# UBR4 (Ubiquitin protein ligase E3 component n-recognin 4) in Felis catus

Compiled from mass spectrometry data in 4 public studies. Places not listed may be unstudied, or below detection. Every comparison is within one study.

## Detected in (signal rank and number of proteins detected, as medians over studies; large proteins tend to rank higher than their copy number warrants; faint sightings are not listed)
- blood serum | #390 of 1600 (1 study)
- oocytes | #1200 of 3200 (1 study)
- renal medulla | #1200 of 2400 (1 study)
- skeletal muscle | #1400 of 2100 (1 study)
- renal cortex | #1600 of 2600 (1 study)